# PF3D7_1456900, Uncharacterized protein in Plasmodium falciparum

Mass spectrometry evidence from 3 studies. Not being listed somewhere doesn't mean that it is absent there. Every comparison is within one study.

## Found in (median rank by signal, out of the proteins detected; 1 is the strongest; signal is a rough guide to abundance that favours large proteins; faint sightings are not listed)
- asexual blood stage (Plasmodium falciparum with Homo sapiens)	no. 1800 of 5900 (1 study)
- cultured cells	no. 2600 of 3900 (2 studies, 2400 to 2800)

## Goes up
- rapamycin-induced RBX1 knockout vs DMSO, harvested at 44 h [asexual blood-stage Plasmodium falciparum 3D7 RBX1-HA DiCre parasites]: 1.8x (n=5)
- GD1 knockout vs wild type, day 3 [Plasmodium falciparum gametocytes in cultured human red blood cells]: 1.7x (n=5)